== SPD_1621 (ABC transporter, ATP-binding/permease protein) in Streptococcus pneumoniae [A0A0H2ZMX7] ==

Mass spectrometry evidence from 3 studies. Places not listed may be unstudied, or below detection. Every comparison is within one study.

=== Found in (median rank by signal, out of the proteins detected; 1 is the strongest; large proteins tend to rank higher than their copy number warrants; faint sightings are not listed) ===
cultured cells | no. 720 of 1300 (1 study)

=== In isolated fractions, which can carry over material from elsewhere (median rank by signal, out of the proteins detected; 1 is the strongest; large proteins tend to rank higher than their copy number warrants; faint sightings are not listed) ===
cultured cells, extracellular vesicles | no. 130 of 660 (1 study)

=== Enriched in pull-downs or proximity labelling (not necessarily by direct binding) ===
anti-FLAG pull-downs from formaldehyde-crosslinked Streptococcus pneumoniae D39 cells grown in BHI medium | GpsB-FLAG pull-down vs untagged wild-type mock pull-down | 3.6x (n=3)